**Xanthosine monophosphate**

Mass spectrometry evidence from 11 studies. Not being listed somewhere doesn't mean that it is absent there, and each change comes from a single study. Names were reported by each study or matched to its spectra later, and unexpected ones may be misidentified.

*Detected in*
• larva (Danio rerio)  1 study
• HOG cells (Homo sapiens)  1 study
• blood plasma (Mus musculus)  1 study
• intestinal epithelial cells (Mus musculus)  1 study
• Fh1fl/fl cells (Mus musculus)  1 study
• Fh1-/- cells (Mus musculus)  1 study
• macrophages (Mus musculus)  1 study
• kidney (Mus musculus)  1 study
• quadriceps muscle (Mus musculus)  1 study
• liver (Mus musculus)  1 study
• cultured cells (Synechococcus elongatus)  1 study
• lake water column (microbial community)  1 study

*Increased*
• prenatal rapamycin vs vehicle in Tsc1 knockout — kidneys of newborn (P0) mice — 5.5-fold (n=5)

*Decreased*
• BAY 2402234 vs DMSO, in empty-vector cells — human HOG oligodendroglioma cells expressing empty vector — 5.1-fold (n=8)
• BAY 2402234 vs DMSO, in IDH1 R132H cells — human HOG oligodendroglioma cells expressing IDH1 R132H — 4.5-fold (n=8)
• nephron progenitor Tsc1 knockout vs wild type, both vehicle — kidneys of newborn (P0) mice — 9.1-fold (n=7)